## Tb927.11.2510 NUC173 domain containing protein, putative, Trypanosoma brucei

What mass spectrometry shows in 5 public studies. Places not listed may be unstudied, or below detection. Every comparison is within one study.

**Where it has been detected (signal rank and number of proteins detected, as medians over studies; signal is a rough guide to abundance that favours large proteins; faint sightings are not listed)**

  cultured cells — no. 1500 of 3700 (3 studies, 660 to 2300)
  bloodstream form — no. 2400 of 3900 (1 study)

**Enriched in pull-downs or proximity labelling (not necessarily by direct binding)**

  eYFP-MVP1 pull-down vs untagged parental control, Triton X-100 high salt [anti-GFP pull-downs from procyclic-form Trypanosoma brucei brucei cells]: 5x (n=3)